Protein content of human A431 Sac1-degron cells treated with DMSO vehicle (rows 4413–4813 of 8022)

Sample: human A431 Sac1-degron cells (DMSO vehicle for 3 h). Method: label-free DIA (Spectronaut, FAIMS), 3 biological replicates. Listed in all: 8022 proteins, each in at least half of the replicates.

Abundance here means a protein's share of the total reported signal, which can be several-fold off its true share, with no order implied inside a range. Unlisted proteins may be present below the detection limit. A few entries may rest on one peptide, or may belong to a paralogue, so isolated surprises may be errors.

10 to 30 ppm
AAR2 (Protein AAR2 homolog); AARSD1 (Alanyl-tRNA editing protein Aarsd1); ABCB10 (ATP-binding cassette sub-family B member 10, mitochondrial); ABCG2 (Broad substrate specificity ATP-binding cassette transporter ABCG2); ABLIM3 (Actin-binding LIM protein 3); ABRAXAS1 (BRCA1-A complex subunit Abraxas 1); ACAD10 (Acyl-CoA dehydrogenase family member 10); ACADS (Short-chain specific acyl-CoA dehydrogenase, mitochondrial); ACSS2 (Acetyl-coenzyme A synthetase, cytoplasmic); ACTR10 (Actin-related protein 10); ACYP1 (Acylphosphatase-1); ADAM15 (Disintegrin and metalloproteinase domain-containing protein 15); ADAT3 (Probable inactive tRNA-specific adenosine deaminase-like protein 3); ALG10/ALG10B (Dol-P-Glc:Glc(2)Man(9)GlcNAc(2)-PP-Dol alpha-1,2-glucosyltransferase); ALG8 (Dolichyl pyrophosphate Glc1Man9GlcNAc2 alpha-1,3-glucosyltransferase).
ALKBH7 (Alpha-ketoglutarate-dependent dioxygenase alkB homolog 7, mitochondrial); ANAPC10 (Anaphase-promoting complex subunit 10); ANAPC11 (Anaphase-promoting complex subunit 11); ANKRD13A (Ankyrin repeat domain-containing protein 13A); ANKS1A (Ankyrin repeat and SAM domain-containing protein 1A); AP4M1 (AP-4 complex subunit mu-1); APBA1 (Amyloid-beta A4 precursor protein-binding family A member 1); ARID4B (AT-rich interactive domain-containing protein 4B); ARL6IP5 (PRA1 family protein 3); ARL6IP6 (ADP-ribosylation factor-like protein 6-interacting protein 6); ARSB (Arylsulfatase B); ATG3 (Ubiquitin-like-conjugating enzyme ATG3); ATG9A (Autophagy-related protein 9A); ATXN7L3B (Ataxin-7-like protein 3B); B4GALT1 (Beta-1,4-galactosyltransferase 1).
BBX (HMG box transcription factor BBX); BCAT1 (Branched-chain-amino-acid aminotransferase, cytosolic); BCL2L12 (Bcl-2-like protein 12); BICRA (BRD4-interacting chromatin-remodeling complex-associated protein); BIRC6 (Dual E2 ubiquitin-conjugating enzyme/E3 ubiquitin-protein ligase BIRC6); BLOC1S2 (Biogenesis of lysosome-related organelles complex 1 subunit 2); BRI3BP (BRI3-binding protein); BTRC (F-box/WD repeat-containing protein 1A); BUB1B (Mitotic checkpoint serine/threonine-protein kinase BUB1 beta); C1GALT1C1 (C1GALT1-specific chaperone 1); C6orf89 (Bombesin receptor-activated protein C6orf89); CAMSAP2 (Calmodulin-regulated spectrin-associated protein 2); CASC3 (Protein CASC3); CASP8 (Caspase-8); CCDC134 (Coiled-coil domain-containing protein 134).
CCDC51 (Mitochondrial potassium channel); CCND1 (G1/S-specific cyclin-D1); CCNYL1 (Cyclin-Y-like protein 1); CD68 (Macrosialin); CDC42EP4 (Cdc42 effector protein 4); CDK6 (Cyclin-dependent kinase 6); CDS1 (Phosphatidate cytidylyltransferase 1); CELSR3 (Cadherin EGF LAG seven-pass G-type receptor 3); CENPA (Histone H3-like centromeric protein A); CEP131 (Centrosomal protein of 131 kDa); CEP76 (Centrosomal protein of 76 kDa); CERT1 (Ceramide transfer protein); CFAP20 (Cilia- and flagella-associated protein 20); CHD2 (Chromodomain-helicase-DNA-binding protein 2); CHML (Rab proteins geranylgeranyltransferase component A 2).
CKS1B (Cyclin-dependent kinases regulatory subunit 1); CLASP1 (CLIP-associating protein 1); CLCN3 (H(+)/Cl(-) exchange transporter 3); CLCN7 (H(+)/Cl(-) exchange transporter 7); COG2 (Conserved oligomeric Golgi complex subunit 2); COQ3 (Ubiquinone biosynthesis O-methyltransferase, mitochondrial); COX8A (Cytochrome c oxidase subunit 8A, mitochondrial); CREG1 (Protein CREG1); CRLF3 (Cytokine receptor-like factor 3); CROT (Peroxisomal carnitine O-octanoyltransferase); CRYZ (Quinone oxidoreductase); CTBS (Di-N-acetylchitobiase); CTH (Cystathionine gamma-lyase); CTTNBP2NL (CTTNBP2 N-terminal-like protein); CWC27 (Spliceosome-associated protein CWC27 homolog).
CXADR (Coxsackievirus and adenovirus receptor); D2HGDH (D-2-hydroxyglutarate dehydrogenase, mitochondrial); DAPK3 (Death-associated protein kinase 3); DCAKD (Dephospho-CoA kinase domain-containing protein); DCPS (m7GpppX diphosphatase); DDAH1 (N(G),N(G)-dimethylarginine dimethylaminohydrolase 1); DDX55 (ATP-dependent RNA helicase DDX55); DERL3/DERL2 (Derlin-3); DGUOK (Deoxyguanosine kinase, mitochondrial); DHX29 (ATP-dependent RNA helicase DHX29); DIPK2A (Divergent protein kinase domain 2A); DMAC2 (Distal membrane-arm assembly complex protein 2); DNAH17 (Dynein axonemal heavy chain 17); DOCK2 (Dedicator of cytokinesis protein 2); DPY19L1 (Protein C-mannosyl-transferase DPY19L1).
DTNB (Dystrobrevin beta); DYNC1LI2 (Cytoplasmic dynein 1 light intermediate chain 2); EAPP (E2F-associated phosphoprotein); EIF1AD (Probable RNA-binding protein EIF1AD); EIF2B4 (Translation initiation factor eIF2B subunit delta); ELL (RNA polymerase II elongation factor ELL); ELOF1 (Transcription elongation factor 1 homolog); EOGT (EGF domain-specific O-linked N-acetylglucosamine transferase); EP400 (E1A-binding protein p400); EPN3 (Epsin-3); ERCC6L (DNA excision repair protein ERCC-6-like); EXOC5 (Exocyst complex component 5); FAM114A2 (Protein FAM114A2); FAM20B (Glycosaminoglycan xylosylkinase); FAM210A (Protein FAM210A).
FAM83D (Protein FAM83D); FARP2 (FERM, ARHGEF and pleckstrin domain-containing protein 2); FASTKD3 (FAST kinase domain-containing protein 3, mitochondrial); FBXO28 (F-box only protein 28); FBXO30 (F-box only protein 30); FBXO38 (F-box only protein 38); FDX2 (Ferredoxin-2, mitochondrial); FEM1B (Protein fem-1 homolog B); FGFR1OP2 (FGFR1 oncogene partner 2); FLYWCH2 (FLYWCH family member 2); FRMD8 (FERM domain-containing protein 8); FTH1 (Ferritin heavy chain); GABPA (GA-binding protein alpha chain); GALK1 (Galactokinase); GBP1 (Guanylate-binding protein 1).
GCLC (Glutamate--cysteine ligase catalytic subunit); GGA2 (ADP-ribosylation factor-binding protein GGA2); GM2A (Ganglioside GM2 activator); GMPR2 (GMP reductase 2); GNAI1 (Guanine nucleotide-binding protein G(i) subunit alpha-1); GNAQ (Guanine nucleotide-binding protein G(q) subunit alpha); GNPAT (Dihydroxyacetone phosphate acyltransferase); GPN1 (GPN-loop GTPase 1); GPRC5A (Retinoic acid-induced protein 3); GTF2H2C (General transcription factor IIH subunit 2-like protein); GTF2H5 (General transcription factor IIH subunit 5); GTPBP1 (GTP-binding protein 1); GTPBP2 (GTP-binding protein 2); HDDC2 (5'-deoxynucleotidase HDDC2); HECTD1 (E3 ubiquitin-protein ligase HECTD1).
HECTD4 (Probable E3 ubiquitin-protein ligase HECTD4); HELZ (Probable helicase with zinc finger domain); HJURP (Holliday junction recognition protein); HOOK1 (Protein Hook homolog 1); HPS6 (BLOC-2 complex member HPS6); HS1BP3 (HCLS1-binding protein 3); HSF1 (Heat shock factor protein 1); HYCC1 (Hyccin); IFIT1 (Antiviral innate immune response effector IFIT1); IFITM1 (Interferon-induced transmembrane protein 1); IGFBP6 (Insulin-like growth factor-binding protein 6); IGSF8 (Immunoglobulin superfamily member 8); IL18RAP (Interleukin-18 receptor accessory protein); IL6ST (Interleukin-6 receptor subunit beta); IMPA2 (Inositol monophosphatase 2).
ING5 (Inhibitor of growth protein 5); INO80B (INO80 complex subunit B); IPO8 (Importin-8); IQGAP3 (Ras GTPase-activating-like protein IQGAP3); IRAK3 (Interleukin-1 receptor-associated kinase 3); ITGA4 (Integrin alpha-4); JTB (Protein JTB); KBTBD6 (Kelch repeat and BTB domain-containing protein 6); KCNJ4 (Inward rectifier potassium channel 4); KCT2 (Keratinocyte-associated transmembrane protein 2); KDM5C (Lysine-specific demethylase 5C); KIAA1143 (Uncharacterized protein KIAA1143); KIAA2013 (Uncharacterized protein KIAA2013); KIF1B (Kinesin-like protein KIF1B); KIF5C (Kinesin heavy chain isoform 5C).
KLC3 (Kinesin light chain 3); KLHL9 (Kelch-like protein 9); KPNA5 (Importin subunit alpha-6); KRI1 (Protein KRI1 homolog); LPCAT3 (Lysophospholipid acyltransferase 5); LRBA (Lipopolysaccharide-responsive and beige-like anchor protein); LRCH4 (Leucine-rich repeat and calponin homology domain-containing protein 4); LRG1 (Leucine-rich alpha-2-glycoprotein); LRRC8D (Volume-regulated anion channel subunit LRRC8D); MAP3K7 (Mitogen-activated protein kinase kinase kinase 7); MAP4K5 (Mitogen-activated protein kinase kinase kinase kinase 5); MAPKAPK3 (MAP kinase-activated protein kinase 3); MAPRE3 (Microtubule-associated protein RP/EB family member 3); MARCKSL1 (MARCKS-related protein); MBD4 (Methyl-CpG-binding domain protein 4).
MED12 (Mediator of RNA polymerase II transcription subunit 12); MED13L (Mediator of RNA polymerase II transcription subunit 13-like); MED19 (Mediator of RNA polymerase II transcription subunit 19); MED20 (Mediator of RNA polymerase II transcription subunit 20); MEN1 (Menin); METTL13 (eEF1A lysine and N-terminal methyltransferase); METTL17 (Ribosome assembly protein METTL17, mitochondrial); MIA2 (Melanoma inhibitory activity protein 2); MICALL2 (MICAL-like protein 2); MICU1 (Calcium uptake protein 1, mitochondrial); MID1IP1 (Mid1-interacting protein 1); MKLN1 (Muskelin); MMP7 (Matrilysin); MOB1A (MOB kinase activator 1A); MON2 (Protein MON2 homolog).
MRPL33 (Large ribosomal subunit protein bL33m); MSRA (Mitochondrial peptide methionine sulfoxide reductase); MST1R (Macrophage-stimulating protein receptor); MSTO1 (Protein misato homolog 1); MTCL2 (Microtubule cross-linking factor 2); MTG1 (Mitochondrial ribosome-associated GTPase 1); MTIF2 (Translation initiation factor IF-2, mitochondrial); MTMR2 (Phosphatidylinositol-3,5-bisphosphate 3-phosphatase MTMR2); MUL1 (Mitochondrial ubiquitin ligase activator of NFKB 1); NAA16 (N-alpha-acetyltransferase 16, NatA auxiliary subunit); NAGK (N-acetyl-D-glucosamine kinase); NAGPA (N-acetylglucosamine-1-phosphodiester alpha-N-acetylglucosaminidase); NDUFB2 (NADH dehydrogenase [ubiquinone] 1 beta subcomplex subunit 2, mitochondrial); NDUFS5 (NADH dehydrogenase [ubiquinone] iron-sulfur protein 5); NEPRO (Nucleolus and neural progenitor protein).
NEURL4 (Neuralized-like protein 4); NEXN (Nexilin); NF1 (Neurofibromin); NFYB (Nuclear transcription factor Y subunit beta); NR1I3 (Nuclear receptor subfamily 1 group I member 3); NR2F6 (Nuclear receptor subfamily 2 group F member 6); NRBF2 (Nuclear receptor-binding factor 2); NRM (Nurim); NSMCE1 (Non-structural maintenance of chromosomes element 1 homolog); NSMCE3 (Non-structural maintenance of chromosomes element 3 homolog); NT5DC3 (5'-nucleotidase domain-containing protein 3); NUDT16 (U8 snoRNA-decapping enzyme); NUDT2 (Bis(5'-nucleosyl)-tetraphosphatase [asymmetrical]); NYNRIN (Protein NYNRIN); ODR4 (Protein odr-4 homolog).
OSBPL10 (Oxysterol-binding protein-related protein 10); OTUD4 (OTU domain-containing protein 4); PAK4 (Serine/threonine-protein kinase PAK 4); PARD3 (Partitioning defective 3 homolog); PAXIP1 (PAX-interacting protein 1); PCNT (Pericentrin); PCYOX1L (Prenylcysteine oxidase 1-like); PDSS2 (All trans-polyprenyl-diphosphate synthase PDSS2); PDXK (Pyridoxal kinase); PEF1 (Peflin); PEX11B (Peroxisomal membrane protein 11B); PIBF1 (Progesterone-induced-blocking factor 1); PIM1 (Serine/threonine-protein kinase pim-1); PIP4K2B (Phosphatidylinositol 5-phosphate 4-kinase type-2 beta); PKLR (Pyruvate kinase PKLR).
PLA2G15 (Lysosomal phospholipase A and acyltransferase); PLAAT3 (Phospholipase A and acyltransferase 3); PLCG1 (1-phosphatidylinositol 4,5-bisphosphate phosphodiesterase gamma-1); PLEKHA5 (Pleckstrin homology domain-containing family A member 5); PLSCR3 (Phospholipid scramblase 3); POGLUT3 (Protein O-glucosyltransferase 3); POLR3B (DNA-directed RNA polymerase III subunit RPC2); POLR3H (DNA-directed RNA polymerase III subunit RPC8); POLRMT (DNA-directed RNA polymerase, mitochondrial); POU2F1 (POU domain, class 2, transcription factor 1); PPFIBP2 (Liprin-beta-2); PPM1A (Protein phosphatase 1A); PPP2R5E (Serine/threonine-protein phosphatase 2A 56 kDa regulatory subunit epsilon isoform); PREPL (Prolyl endopeptidase-like); PRXL2C (Peroxiredoxin-like 2C).
PSMD10 (26S proteasome non-ATPase regulatory subunit 10); PTDSS1 (Phosphatidylserine synthase 1); PTDSS2 (Phosphatidylserine synthase 2); PTER (N-acetyltaurine hydrolase); PTPN12 (Tyrosine-protein phosphatase non-receptor type 12); PTRH1 (Peptidyl-tRNA hydrolase); PTRHD1 (Putative peptidyl-tRNA hydrolase PTRHD1); PTTG1IP (Pituitary tumor-transforming gene 1 protein-interacting protein); Q6ZSR9 (Uncharacterized protein FLJ45252); QRICH1 (Transcriptional regulator QRICH1); RAB27A (Ras-related protein Rab-27A); RABAC1 (Prenylated Rab acceptor protein 1); RAD18 (E3 ubiquitin-protein ligase RAD18); RASAL2 (Ras GTPase-activating protein nGAP); RB1CC1 (RB1-inducible coiled-coil protein 1).
RBMX2 (RNA-binding motif protein, X-linked 2); REEP6 (Receptor expression-enhancing protein 6); RFFL (E3 ubiquitin-protein ligase rififylin); RGS10 (Regulator of G-protein signaling 10); RINT1 (RAD50-interacting protein 1); RMND1 (Required for meiotic nuclear division protein 1 homolog); RNASEH2C (Ribonuclease H2 subunit C); RNF113A (E3 ubiquitin-protein ligase RNF113A); RNF114 (E3 ubiquitin-protein ligase RNF114); RNF223 (RING finger protein 223); ROCK1 (Rho-associated protein kinase 1); RPS15 (Small ribosomal subunit protein uS19); RPTOR (Regulatory-associated protein of mTOR); RSBN1L (Lysine-specific demethylase RSBN1L); RTF2 (Replication termination factor 2).
RTL8B/RTL8A (Retrotransposon Gag-like protein 8B); RYBP (RING1 and YY1-binding protein); SAMD9 (Sterile alpha motif domain-containing protein 9); SAP30L (Histone deacetylase complex subunit SAP30L); SAPCD2 (Suppressor APC domain-containing protein 2); SAT2 (Thialysine N-epsilon-acetyltransferase); SDHAF2 (Succinate dehydrogenase assembly factor 2, mitochondrial); SEC24D (Protein transport protein Sec24D); SERINC3 (Serine incorporator 3); SETDB1 (Histone-lysine N-methyltransferase SETDB1); SFXN4 (Sideroflexin-4); SGF29 (SAGA-associated factor 29); SH3BP5 (SH3 domain-binding protein 5); SINHCAF (SIN3-HDAC complex-associated factor); SLC16A3 (Monocarboxylate transporter 4).
SLC39A14 (Metal cation symporter ZIP14); SLC39A3 (Zinc transporter ZIP3); SLMAP (Sarcolemmal membrane-associated protein); SMC5 (Structural maintenance of chromosomes protein 5); SMIM8 (Small integral membrane protein 8); SORBS3 (Vinexin); SPATA31C2 (Spermatogenesis-associated protein 31C2); SPIN4 (Spindlin-4); SPRYD7 (SPRY domain-containing protein 7); SRCAP (Helicase SRCAP); STAT6 (Signal transducer and activator of transcription 6); STK25 (Serine/threonine-protein kinase 25); STK35 (Serine/threonine-protein kinase 35); STX8 (Syntaxin-8); SUMO3 (Small ubiquitin-related modifier 3).
SURF2 (Surfeit locus protein 2); SUV39H1 (Histone-lysine N-methyltransferase SUV39H1); SUZ12 (Polycomb protein SUZ12); SYK (Tyrosine-protein kinase SYK); TAB1 (TGF-beta-activated kinase 1 and MAP3K7-binding protein 1); TACC2 (Transforming acidic coiled-coil-containing protein 2); TACC3 (Transforming acidic coiled-coil-containing protein 3); TASOR2 (Protein TASOR 2); TASP1 (Threonine aspartase 1); TAX1BP3 (Tax1-binding protein 3); TBC1D10B (TBC1 domain family member 10B); TBC1D5 (TBC1 domain family member 5); TBCE (Tubulin-specific chaperone E); TBK1 (Serine/threonine-protein kinase TBK1); TBP (TATA-box-binding protein).
TCEA2 (Transcription elongation factor A protein 2); TCF12 (Transcription factor 12); TCTN2 (Tectonic-2); TEAD3 (Transcriptional enhancer factor TEF-5); TELO2 (Telomere length regulation protein TEL2 homolog); TFDP1 (Transcription factor Dp-1); TIMM21 (Mitochondrial import inner membrane translocase subunit Tim21); TIPIN (TIMELESS-interacting protein); TKFC (Triokinase/FMN cyclase); TLE3 (Transducin-like enhancer protein 3); TMED8 (Protein TMED8); TMEM192 (Transmembrane protein 192); TMEM41A (Transmembrane protein 41A); TMEM64 (Transmembrane protein 64); TMEM87A (Transmembrane protein 87A).
TMLHE (Trimethyllysine dioxygenase, mitochondrial); TNFRSF10B (Tumor necrosis factor receptor superfamily member 10B); TNFRSF12A (Tumor necrosis factor receptor superfamily member 12A); TNK1 (Non-receptor tyrosine-protein kinase TNK1); TNS3 (Tensin-3); TOP3A (DNA topoisomerase 3-alpha); TOP3B (DNA topoisomerase 3-beta-1); TOPORS (E3 ubiquitin-protein ligase Topors); TRAF7 (E3 ubiquitin-protein ligase TRAF7); TRIM44 (Tripartite motif-containing protein 44); TRIT1 (tRNA dimethylallyltransferase); TRNT1 (CCA tRNA nucleotidyltransferase 1, mitochondrial); TSPAN1 (Tetraspanin-1); TTC27 (Tetratricopeptide repeat protein 27); TTF1 (Transcription termination factor 1).
TTK (Dual specificity protein kinase TTK); TUFT1 (Tuftelin); TULP3 (Tubby-related protein 3); TVP23B (Golgi apparatus membrane protein TVP23 homolog B); UBE2H (Ubiquitin-conjugating enzyme E2 H); UBE2I (SUMO-conjugating enzyme UBC9); UBE2L6 (Ubiquitin/ISG15-conjugating enzyme E2 L6); UBE2Q1 (Ubiquitin-conjugating enzyme E2 Q1); UBP1 (Upstream-binding protein 1); UBQLN2 (Ubiquilin-2); UBQLN4 (Ubiquilin-4); UBR2 (E3 ubiquitin-protein ligase UBR2); UBTD1 (Ubiquitin domain-containing protein 1); ULBP2 (UL16-binding protein 2); UNC119B (Protein unc-119 homolog B).
URGCP (Up-regulator of cell proliferation); USP16 (Ubiquitin carboxyl-terminal hydrolase 16); USP6NL (USP6 N-terminal-like protein); UTP23 (rRNA-processing protein UTP23 homolog); UXS1 (UDP-glucuronic acid decarboxylase 1); VPS13A (Intermembrane lipid transfer protein VPS13A); VPS25 (Vacuolar protein-sorting-associated protein 25); VPS26B (Vacuolar protein sorting-associated protein 26B); VPS33B (Vacuolar protein sorting-associated protein 33B); VTI1A (Vesicle transport through interaction with t-SNAREs homolog 1A); WDR24 (GATOR2 complex protein WDR24); WDR89 (WD repeat-containing protein 89); WIPF2 (WAS/WASL-interacting protein family member 2); XPO4 (Exportin-4); XRN1 (5'-3' exoribonuclease 1).
YIPF6 (Protein YIPF6); ZCCHC3 (Zinc finger CCHC domain-containing protein 3); ZFAND2B (AN1-type zinc finger protein 2B); ZFYVE21 (Zinc finger FYVE domain-containing protein 21); ZNF143 (Zinc finger protein 143); ZNF346 (Zinc finger protein 346); ZNF384 (Zinc finger protein 384); ZNF451 (E3 SUMO-protein ligase ZNF451); ZNF598 (E3 ubiquitin-protein ligase ZNF598); ZNF618 (Zinc finger protein 618); ZNRF2 (E3 ubiquitin-protein ligase ZNRF2).